== Staphylococcus aureus tyrA – Prephenate dehydrogenase [Q2FYS1] ==

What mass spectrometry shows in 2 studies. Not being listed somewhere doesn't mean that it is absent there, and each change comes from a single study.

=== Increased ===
* Staphylococcus aureus JE2 (MRSA) cultures grown on agar | growth on bovine serum vs growth on BHI | quantified only in Serum (n=5)

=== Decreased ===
* Staphylococcus aureus USA300 JE2 strains grown in Mueller-Hinton broth | monensin-resistant mutant 1 vs susceptible parent strain | 1.4-fold (n=2)
* Staphylococcus aureus USA300 JE2 strains grown in Mueller-Hinton broth | monensin-resistant mutant 2 vs susceptible parent strain | 2-fold (n=2)
* Staphylococcus aureus USA300 JE2 strains grown in Mueller-Hinton broth | monensin-resistant mutant 3 vs susceptible parent strain | 1.6-fold (n=2)
* Staphylococcus aureus USA300 JE2 strains grown in Mueller-Hinton broth | monensin-resistant mutant 4 vs susceptible parent strain | 2.1-fold (n=2)